Sus scrofa LOC102158609 – Phosphoethanolamine/phosphocholine phosphatase

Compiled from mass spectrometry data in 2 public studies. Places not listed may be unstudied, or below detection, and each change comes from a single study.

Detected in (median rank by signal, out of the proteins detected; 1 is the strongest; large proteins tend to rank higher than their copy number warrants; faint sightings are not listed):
* skeletal muscle	#990 of 3000 (1 study)
* heart	#1600 of 2400 (1 study)

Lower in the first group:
* Duchenne muscular dystrophy model (DMD exon 52 deletion) vs wild type — skeletal muscle (tibialis cranialis) of 3.5-month-old pigs — 2.3× (n=3)